# Erythronic acid

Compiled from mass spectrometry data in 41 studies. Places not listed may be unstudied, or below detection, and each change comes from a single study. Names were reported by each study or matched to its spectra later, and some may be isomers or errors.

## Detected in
blood plasma (Homo sapiens); 4 studies
feces (Homo sapiens); 3 studies
liver (Mus musculus); 3 studies
leaf (Arabidopsis thaliana); 2 studies
blood serum (Homo sapiens); 2 studies
embryo (Hordeum vulgare); 2 studies
blood serum (Mus musculus); 2 studies
blood plasma (Mus musculus); 2 studies
heart (Mus musculus); 2 studies
cultured cells (Acinetobacter johnsonii); 1 study
cultured cells (Acinetobacter radioresistens); 1 study
mature leaf (Amaranthus caudatus); 1 study
root (Amaranthus caudatus); 1 study
young leaf (Amaranthus caudatus); 1 study
seedling shoots (Arabidopsis thaliana); 1 study
inflorescence (Arabidopsis thaliana); 1 study
root (Arabidopsis thaliana); 1 study
skeletal muscle (Bos taurus); 1 study
larva (Duponchelia fovealis); 1 study
larva (Duponchelia fovealis with Beauveria bassiana); 1 study
colonized wood (Exidia glandulosa with Fagus sylvatica); 1 study
cerebrospinal fluid (Homo sapiens); 1 study
blood serum (Homo sapiens with Plasmodium falciparum); 1 study
red blood cells (Homo sapiens); 1 study
red blood cells (Homo sapiens with Babesia divergens); 1 study
clear cell renal cell carcinoma (Homo sapiens); 1 study
kidney (Homo sapiens); 1 study
seed (Lens culinaris); 1 study
pupa (Megachile rotundata); 1 study
colonized wood (Mucidula mucida with Fagus sylvatica); 1 study
lung (Mus musculus); 1 study
cecal contents (Mus musculus); 1 study
cecal contents (Mus musculus with Clostridioides difficile); 1 study
blood (Mus musculus); 1 study
feces (Mus musculus); 1 study
brain (Mus musculus); 1 study
whole plant (Oryza sativa); 1 study
liver (Rattus norvegicus); 1 study
blood plasma (Rattus norvegicus); 1 study
hippocampus (Rattus norvegicus); 1 study
H9c2 cells (Rattus norvegicus); 1 study
seed (Solanum lycopersicum with Solanum pimpinellifolium); 1 study
seed (Vigna unguiculata); 1 study
feces (microbial community with Homo sapiens); 1 study

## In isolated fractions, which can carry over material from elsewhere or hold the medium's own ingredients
cultured cells, culture medium (Acinetobacter johnsonii); 1 study
cultured cells, culture medium (Acinetobacter radioresistens); 1 study
culture medium (Homo sapiens); 1 study
erythrocyte culture medium, culture medium (Homo sapiens); 1 study
erythrocyte culture medium, culture medium (Homo sapiens with Babesia divergens); 1 study
HL-1 cells, culture medium (Mus musculus); 1 study

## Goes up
maternal drought vs control conditions, dry seeds, in embryos dissected from seeds of malting barley breeding line HOR 4710: 2.4x (n=3)
Crohn's disease vs non-IBD controls, in human stool samples: 2.3x (n=56)
exclusive enteral nutrition diet vs omnivore diet, in stool of healthy adult volunteers: 2.4x (n=10)
zinc sulfate (300 µmol/L, 1 week) vs untreated, in roots of hydroponically grown Amaranthus caudatus plants: 1.9x (n=3)
nitrogen deficiency vs nitrogen sufficient, both well watered, in shoots of Arabidopsis thaliana accession Col-0: 2.2x (n=6)
combined drought and nitrogen deficiency vs well watered nitrogen sufficient, in shoots of Arabidopsis thaliana accession Col-0: 1.8x (n=8)
nitrogen deficiency vs nitrogen sufficient, both well watered, in shoots of Arabidopsis thaliana accession Bur-0: 2.3x (n=7)
combined drought and nitrogen deficiency vs well watered nitrogen sufficient, in shoots of Arabidopsis thaliana accession Bur-0: 1.9x (n=7)
nitrogen deficiency vs nitrogen sufficient, both well watered, in shoots of Arabidopsis thaliana accession Cvi-0: 2x (n=7)

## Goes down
30 h after C. difficile challenge vs before challenge, in cecal content of cefoperazone-treated adult C57BL/6 mice: 3x (n=7)
Babesia divergens infection vs uninfected, in culture supernatant of human A+ erythrocyte cultures: 1.7x (n=4)
surviving Bov 3-inoculated vs control caterpillars, in whole third instar Duponchelia fovealis caterpillars: quantified only in control (n=5)
Babesia divergens infection vs uninfected, in human A+ erythrocyte cultures (pellets): 3.6x (n=5)